# Bos taurus MACROD1 (ADP-ribose glycohydrolase MACROD1) [Q2KHU5]

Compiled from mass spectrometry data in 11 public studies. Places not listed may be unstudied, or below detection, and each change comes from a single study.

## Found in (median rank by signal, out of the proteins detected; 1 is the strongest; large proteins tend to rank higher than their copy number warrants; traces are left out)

* skeletal muscle  no. 110 of 580 (2 studies)
* longissimus thoracis muscle  no. 230 of 600 (1 study)
* cumulus cells  no. 950 of 2100 (1 study)
* kidney  no. 1700 of 5200 (1 study)
* submandibular gland  no. 1300 of 3100 (1 study)
* sperm  no. 1300 of 2500 (1 study)
* granulosa cells  no. 1800 of 4100 (1 study)
* testis  no. 2600 of 4400 (1 study)
* arcuate nucleus  no. 2800 of 4300 (1 study)

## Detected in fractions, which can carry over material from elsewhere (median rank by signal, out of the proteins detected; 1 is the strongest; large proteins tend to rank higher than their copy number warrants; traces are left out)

* heart, mitochondria  no. 280 of 3500 (1 study)